Sec22b, Vesicle-trafficking protein SEC22b, Mus musculus (entries 1 to 249 of 498)

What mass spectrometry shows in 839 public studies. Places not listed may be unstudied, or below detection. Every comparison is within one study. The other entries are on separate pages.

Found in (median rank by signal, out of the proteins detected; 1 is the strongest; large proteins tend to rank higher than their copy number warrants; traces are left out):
  MIN6 cells  no. 220 of 5600 (2 studies, 110 to 340)
  mini-oocytes  no. 330 of 6000 (1 study)
  Pfa1 embryonic fibroblasts  no. 200 of 1900 (1 study)
  calvarial osteoblasts  no. 330 of 4800 (1 study)
  intestinal crypt (Paneth cell-enriched)  no. 160 of 1000 (1 study)
  pancreas  no. 350 of 4800 (4 studies, 280 to 470)
  round spermatids  no. 400 of 6100 (2 studies, 330 to 480)
  Paneth cells (Mus musculus with Salmonella enterica)  no. 350 of 4600 (1 study)
  spermatocytes  no. 460 of 7000 (1 study)
  rod photoreceptors  no. 180 of 1100 (1 study)
  pulmonary artery smooth muscle cells  no. 280 of 2200 (1 study)
  pancreatic islets  no. 440 of 5500 (7 studies, 280 to 580)
  hepatoma cells  no. 560 of 8600 (1 study)
  cone photoreceptors  no. 200 of 1100 (1 study)
  Paneth cells  no. 420 of 4600 (1 study)
  pericytes  no. 440 of 5000 (1 study)
  late 2-cell embryo  no. 450 of 5200 (2 studies, 420 to 470)
  primary neurons  no. 600 of 9200 (1 study)
  intestinal villus  no. 210 of 1000 (1 study)
  liver-recruited macrophages  no. 450 of 4600 (1 study)
  nucleus pulposus  no. 440 of 4300 (1 study)
  cultured microglia  no. 560 of 7000 (1 study)
  dorsal root ganglion  no. 600 of 7900 (3 studies, 560 to 660)
  blood myeloid cells  no. 550 of 6000 (1 study)
  J774A.1 cells  no. 410 of 3200 (2 studies, 240 to 580)
  cultured hippocampal neurons  no. 490 of 4400 (1 study)
  late 1-cell embryo  no. 540 of 5200 (2 studies, 490 to 580)
  forebrain excitatory neurons  no. 510 of 4700 (1 study)
  pancreatic beta cells  no. 390 of 2700 (2 studies, 230 to 550)
  lacrimal gland  no. 290 of 1500 (1 study)
  submandibular gland  no. 480 of 3900 (1 study)
  prostate  no. 430 of 3100 (2 studies, 380 to 470)
  testis  no. 560 of 5200 (9 studies, middle half 430 to 600)
  intestinal crypts  no. 480 of 3800 (2 studies, 400 to 570)
  neural retina  no. 630 of 6200 (2 studies, 400 to 860)
  hematopoietic progenitor cells  no. 650 of 6600 (1 study)
  gonadal white adipocytes  no. 710 of 7600 (1 study)
  Hepa 1-6 cells  no. 640 of 6100 (2 studies, 630 to 650)
  CT26 cells  no. 380 of 2100 (1 study)
  small cell lung cancer cells  no. 630 of 5700 (1 study)
  tenocytes  no. 660 of 6200 (1 study)
  skin fibroblasts  no. 620 of 5400 (1 study)
  splenic red pulp macrophages  no. 680 of 6400 (1 study)
  sublingual gland  no. 530 of 3900 (1 study)
  MII oocytes  no. 530 of 3800 (4 studies, 410 to 680)
  oocytes and preimplantation embryos  no. 440 of 2600 (1 study)
  brain endothelial cells  no. 530 of 3700 (6 studies, 450 to 1000)
  peritoneal macrophages  no. 720 of 6800 (1 study)
  peritoneal mast cells  no. 600 of 4700 (1 study)
  metaphase II oocytes  no. 360 of 1600 (1 study)
  circle of Willis  no. 570 of 4000 (1 study)
  cardiac outflow tract  no. 720 of 6200 (1 study)
  3T3-L1 adipocytes  no. 500 of 3000 (1 study)
  MEF cells  no. 660 of 5100 (1 study)
  colon epithelium (Mus musculus with Citrobacter rodentium)  no. 740 of 6300 (1 study)
  gonadal adipose tissue  no. 750 of 6400 (1 study)
  RAW264.7 cells  no. 670 of 5100 (4 studies, 610 to 1100)
  intestinal epithelial cells  no. 800 of 7300 (1 study)
  gastric epithelial cells  no. 620 of 4400 (1 study)
  brainstem  no. 670 of 5000 (2 studies, 460 to 880)
  stomach  no. 830 of 7700 (3 studies, 800 to 940)
  spinal cord macrophages  no. 870 of 8400 (1 study)
  2-cell embryo  no. 410 of 1800 (2 studies, 300 to 520)
  EpH4 cells  no. 410 of 1800 (1 study)
  alveolar macrophages  no. 610 of 4000 (1 study)
  Neuro-2a cells  no. 710 of 5200 (4 studies, 450 to 1300)
  KPK cells  no. 600 of 3700 (1 study)
  small intestine epithelium  no. 650 of 4200 (2 studies, 410 to 880)
  forepaw  no. 580 of 3500 (1 study)
  cecal submucosal edema  no. 450 of 2100 (1 study)
  retina  no. 560 of 3100 (15 studies, middle half 410 to 780)
  right atrium  no. 760 of 5500 (2 studies, 680 to 830)
  1-cell embryo  no. 470 of 2000 (2 studies, 330 to 600)
  dentate gyrus granule cell layer  no. 640 of 3700 (1 study)
  B16-F10 cells  no. 900 of 7400 (1 study)
  peritoneal exudate cells  no. 730 of 4700 (1 study)
  full-grown oocytes  no. 600 of 3200 (2 studies, 330 to 880)
  bEnd.3 cells  no. 780 of 5300 (2 studies, 730 to 840)
  sciatic nerve  no. 870 of 6400 (5 studies, 740 to 1900)
  spermatogonia  no. 840 of 5900 (2 studies, 810 to 860)
  cardiac endothelial cells  no. 500 of 2100 (1 study)
  lung adenocarcinoma cells  no. 820 of 5500 (1 study)
  4-cell embryo  no. 460 of 1700 (4 studies, 300 to 580)
  intestinal smooth muscle  no. 340 of 960 (1 study)
  bone marrow neutrophils  no. 700 of 4000 (3 studies, 630 to 970)
  adipose tissue  no. 900 of 6500 (1 study)
  aortic root  no. 550 of 2400 (1 study)
  fibroblasts  no. 900 of 6400 (2 studies, 750 to 1000)
  ovary  no. 930 of 6900 (2 studies, 920 to 950)
  J774A.1 cells (Mus musculus with Mycobacterium smegmatis)  no. 240 of 430 (1 study)
  hippocampal neurons  no. 970 of 7300 (2 studies, 940 to 1000)
  KP-1 cells  no. 680 of 3600 (1 study)
  left atrium  no. 830 of 5300 (2 studies, 740 to 910)
  primary myoblasts  no. 810 of 5000 (2 studies, 790 to 840)
  γδT17 cells  no. 900 of 6100 (1 study)
  paw skin  no. 960 of 6900 (2 studies, 840 to 1100)
  large intestine  no. 990 of 7300 (1 study)
  sperm  no. 760 of 4200 (3 studies, 650 to 860)
  thymus  no. 1000 of 7800 (3 studies, 860 to 1100)
  lymph node fibroblastic reticular cells  no. 630 of 2800 (1 study)
  olfactory bulb  no. 720 of 3600 (3 studies, 690 to 1300)
  mixed forebrain culture  no. 690 of 3300 (1 study)
  embryonic fibroblasts  no. 840 of 4800 (26 studies, middle half 660 to 1000)
  cortical cultures (Mus musculus with Human alphaherpesvirus 1)  no. 770 of 4100 (1 study)
  MutuDC cells  no. 970 of 6400 (1 study)
  cortico-hippocampal neurons  no. 750 of 3800 (1 study)
  pancreatic cancer organoids  no. 870 of 5100 (1 study)
  periodontal ligament  no. 270 of 500 (1 study)
  corpus callosum  no. 870 of 5100 (2 studies, 620 to 1100)
  jejunum  no. 900 of 5400 (3 studies, 690 to 1500)
  granulosa cells  no. 700 of 3200 (1 study)
  BMA3.1A7 cells  no. 920 of 5500 (1 study)
  colon epithelial cells  no. 850 of 4700 (5 studies, 550 to 1600)
  Hoxb8-derived macrophages  no. 900 of 5100 (2 studies, 580 to 1200)
  fetal liver HSPCs  no. 770 of 3800 (1 study)
  cerebellum  no. 850 of 4500 (10 studies, middle half 780 to 1100)
  pancreatic epithelial cells  no. 930 of 5400 (1 study)
  hippocampal graft (Homo sapiens with Mus musculus)  no. 1100 of 7600 (1 study)
  CD8+ T cells  no. 1000 of 6500 (14 studies, middle half 880 to 1500)
  marginal zone B cells  no. 900 of 4900 (1 study)
  pluripotent stem cells  no. 1100 of 7000 (1 study)
  splenic marginal zone B cells  no. 910 of 4900 (1 study)
  8-cell embryo  no. 570 of 1900 (4 studies, 350 to 960)
  cortical neurons  no. 910 of 4900 (9 studies, middle half 790 to 1000)
  RIL-175 cells  no. 570 of 1900 (1 study)
  inhibitory forebrain neurons  no. 800 of 3800 (1 study)
  activated CD4+ T cells  no. 890 of 4600 (2 studies, 760 to 1000)
  hippocampal CA pyramidal cell layer  no. 810 of 3800 (1 study)
  superior mesenteric artery  no. 650 of 2400 (1 study)
  cerebral microvessels  no. 640 of 2300 (1 study)
  visceral adipose tissue  no. 1100 of 6300 (2 studies, 560 to 1600)
  LM3 cells  no. 1000 of 5800 (1 study)
  oocytes  no. 610 of 2000 (7 studies, 200 to 2200)
  proximal colon  no. 1000 of 5900 (1 study)
  CD4+ T cells  no. 1100 of 6600 (8 studies, middle half 980 to 1600)
  hepatocytes  no. 810 of 3600 (6 studies, 390 to 1800)
  naive CD8+ T cells  no. 940 of 4700 (2 studies, 860 to 1000)
  Purkinje cells  no. 700 of 2600 (1 study)
  cancer-associated fibroblasts  no. 1000 of 5500 (1 study)
  NIH-3T3 cells  no. 960 of 4900 (7 studies, 770 to 2000)
  ileum  no. 1100 of 6100 (1 study)
  astrocytes  no. 1100 of 6800 (2 studies, 830 to 1500)
  back skin  no. 830 of 3600 (1 study)
  spinal cord neural stem cells  no. 1000 of 5400 (1 study)
  B cells  no. 1100 of 6000 (3 studies, 1100 to 3300)
  ventral tegmental area  no. 800 of 3200 (1 study)
  embryonic cerebral cortex  no. 1100 of 6200 (2 studies, 990 to 1200)
  germinal vesicle oocytes  no. 870 of 3800 (2 studies, 400 to 1300)
  liver  no. 980 of 4800 (90 studies, middle half 820 to 1200)
  cortical neurons (Mus musculus with West Nile virus)  no. 990 of 4800 (1 study)
  distal colon  no. 1100 of 6000 (1 study)
  subcutaneous adipose tissue  no. 1100 of 6200 (2 studies, 580 to 1700)
  subcutaneous white adipose tissue  no. 1100 of 6100 (3 studies, 830 to 1600)
  cortical cultures  no. 750 of 2700 (2 studies, 710 to 780)
  thoracic aorta  no. 1300 of 7900 (1 study)
  Y1 cells  no. 850 of 3400 (1 study)
  hematopoietic stem cells  no. 570 of 1500 (3 studies, 350 to 640)
  microglia  no. 1100 of 6000 (9 studies, middle half 710 to 1400)
  lung  no. 1100 of 5400 (20 studies, middle half 800 to 1400)
  kidney abscess (Mus musculus with Staphylococcus aureus)  no. 680 of 2100 (1 study)
  extensor digitorum longus muscle  no. 870 of 3400 (2 studies, 740 to 990)
  immortalized macrophages  no. 880 of 3400 (2 studies, 870 to 880)
  cortex  no. 870 of 3400 (4 studies, 550 to 1600)
  lung neutrophils  no. 940 of 4000 (2 studies, 940 to 950)
  spinal cord stem cell cultures  no. 1000 of 4900 (1 study)
  abscess interface (Mus musculus with Staphylococcus aureus)  no. 700 of 2200 (1 study)
  tail tendon  no. 730 of 2300 (1 study)
  cortical thymic epithelial cells  no. 820 of 2900 (1 study)
  MPC3 cells  no. 760 of 2500 (1 study)
  lung tumor  no. 1100 of 5000 (2 studies, 930 to 1200)
  epididymal white adipose tissue  no. 1100 of 4800 (5 studies, 640 to 1600)
  lung fibroblasts  no. 1300 of 7100 (1 study)
  liver sinusoidal endothelial cells  no. 1200 of 6500 (1 study)
  activated T cells  no. 740 of 2300 (1 study)
  morula  no. 760 of 2400 (4 studies, 600 to 1200)
  bone marrow inflammatory monocytes  no. 1300 of 6700 (1 study)
  embryo head  no. 1300 of 7400 (1 study)
  C2C12 myotubes  no. 940 of 3700 (4 studies, 440 to 1300)
  B16 cells  no. 1200 of 5600 (1 study)
  C2C12 cells  no. 1200 of 6100 (2 studies, 840 to 1600)
  spleen B cells  no. 1200 of 5900 (2 studies, 1000 to 1400)
  intestine  no. 1200 of 6000 (4 studies, 640 to 1700)
  diaphragm  no. 1200 of 6100 (1 study)
  osteoclasts  no. 920 of 3400 (1 study)
  bone marrow-derived macrophages  no. 940 of 3600 (13 studies, middle half 880 to 1100)
  macrophages  no. 1200 of 5500 (2 studies, 1100 to 1200)
  kidney tubules  no. 1200 of 6100 (2 studies, 970 to 1500)
  induced regulatory T cells  no. 970 of 3800 (1 study)
  CGR8 cells  no. 1200 of 6000 (1 study)
  kidney (Mus musculus with Mouse kidney parvovirus)  no. 720 of 2100 (1 study)
  bone marrow pro/pre-B cells  no. 1000 of 4200 (1 study)
  blood basophils  no. 970 of 3700 (1 study)
  NCU10K cells  no. 960 of 3600 (1 study)
  AML cells  no. 1200 of 5600 (1 study)
  dentate gyrus  no. 1000 of 3800 (2 studies, 790 to 1200)
  RAW264.7 cells (Mus musculus with Streptococcus suis)  no. 860 of 2800 (1 study)
  anterior presomitic mesoderm  no. 1400 of 7500 (1 study)
  bone marrow monocytes  no. 1000 of 4100 (1 study)
  mast cells  no. 1300 of 6600 (1 study)
  posterior presomitic mesoderm  no. 1400 of 7400 (1 study)
  spleen  no. 1300 of 6100 (13 studies, middle half 790 to 1400)
  splenic CD4+ T cells  no. 680 of 1700 (1 study)
  bone marrow  no. 1100 of 4400 (4 studies, 660 to 1300)
  soleus muscle  no. 1100 of 4500 (6 studies, 870 to 1500)
  mIMCD-3 cells  no. 1200 of 5100 (2 studies, 940 to 1400)
  cytotoxic T cells  no. 1400 of 6600 (5 studies, 960 to 1500)
  somites  no. 1500 of 7500 (1 study)
  natural killer cells  no. 1200 of 4600 (2 studies, 560 to 1800)
  thalamus  no. 1200 of 5200 (2 studies, 880 to 1600)
  prefrontal cortex  no. 1300 of 5600 (4 studies, 740 to 2000)
  ear dermis  no. 770 of 2000 (1 study)
  hippocampus  no. 1100 of 4300 (42 studies, middle half 970 to 1500)
  bone marrow-derived dendritic cells  no. 940 of 2900 (2 studies, 720 to 1200)
  LLC cells  no. 1300 of 5500 (1 study)
  muscle stem cells  no. 1300 of 5900 (2 studies, 1100 to 1600)
  TtT/GF cells  no. 780 of 2000 (1 study)
  rectus femoris muscle  no. 910 of 2700 (1 study)
  Th2 cells  no. 1500 of 7200 (2 studies, 1300 to 1700)
  Th17 cells  no. 1200 of 4600 (2 studies, 990 to 1400)
  podocytes  no. 1300 of 5500 (2 studies, 980 to 1600)
  glomerular endothelial cells  no. 1100 of 4000 (1 study)
  suprachiasmatic nucleus  no. 680 of 1500 (1 study)
  brown adipose tissue  no. 1200 of 4300 (11 studies, middle half 1000 to 1300)
  cerebral cortex  no. 1200 of 4500 (15 studies, middle half 960 to 1700)
  Hoxb8-derived neutrophils  no. 1100 of 3900 (1 study)
  NSC-34 cells  no. 1400 of 6300 (1 study)
  liver endothelial cells  no. 1100 of 4100 (1 study)
  brain  no. 1200 of 4400 (45 studies, middle half 960 to 1500)
  immortalized bone marrow-derived macrophages  no. 1200 of 4400 (5 studies, 680 to 1600)
  cortical GFP-negative cells  no. 1100 of 3900 (2 studies, 1100 to 1200)
  bone marrow-derived macrophages (Mus musculus with Mycobacterium avium)  no. 830 of 2100 (1 study)
  back skin dermis  no. 790 of 1900 (1 study)
  intestinal organoids  no. 1200 of 4600 (3 studies, 1100 to 1200)
  alveolar type 2 cells  no. 1100 of 3700 (1 study)
  small intestine  no. 1400 of 6000 (2 studies, 920 to 1900)
  naive CD4+ T cells  no. 1100 of 3500 (4 studies, 820 to 1900)
  CLU177 cells  no. 1200 of 4100 (1 study)
  skin  no. 950 of 2600 (4 studies, 740 to 1400)
  GT1-7 cells  no. 1100 of 3700 (1 study)
  neural stem cells  no. 1200 of 4000 (3 studies, 640 to 1600)
  Ba/F3 cells  no. 1300 of 4900 (3 studies, 1100 to 1400)
  aorta  no. 990 of 2800 (6 studies, 420 to 1400)
  pancreatic cancer cells  no. 1600 of 7100 (1 study)
  forebrain  no. 1300 of 4700 (2 studies, 1000 to 1600)
  dorsal root ganglion macrophages  no. 820 of 1900 (1 study)
  T-cell blasts  no. 1200 of 4100 (1 study)
  heart left ventricle  no. 1300 of 4600 (4 studies, 980 to 1900)
  striatum  no. 1400 of 5100 (9 studies, middle half 1300 to 1400)
  blastocyst  no. 1300 of 4300 (4 studies, 590 to 1900)